Arabidopsis thaliana WLIM2B, LIM domain-containing protein WLIM2b

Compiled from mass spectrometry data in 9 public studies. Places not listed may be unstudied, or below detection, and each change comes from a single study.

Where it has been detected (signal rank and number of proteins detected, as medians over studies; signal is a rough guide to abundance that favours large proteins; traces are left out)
  leaf | #1300 of 2200 (2 studies, 800 to 1900)
  whole plant | #2900 of 10000 (1 study)
  root | #2500 of 6200 (2 studies, 460 to 4600)
  seedling | #3000 of 5800 (4 studies, 1200 to 3600)

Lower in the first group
  cycloheximide (24 h) vs no cycloheximide (24 h), wild type [15-day-old Arabidopsis thaliana Col-0 seedlings grown on MS agar with 1% sucrose]: 1.9× (n=5)